# Ribosomal_L30 domain-containing protein (MRPL30), Chlorocebus sabaeus

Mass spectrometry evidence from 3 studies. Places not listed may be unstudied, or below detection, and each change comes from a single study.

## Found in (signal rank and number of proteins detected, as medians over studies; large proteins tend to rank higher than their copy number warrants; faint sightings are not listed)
• COS-7 cells | rank 2800 of 7900 (1 study)
• Vero E6 cells | rank 3100 of 6100 (1 study)
• Vero E6 cells (Chlorocebus sabaeus with Severe acute respiratory syndrome coronavirus 2) | rank 2900 of 5300 (2 studies, 2800 to 2900)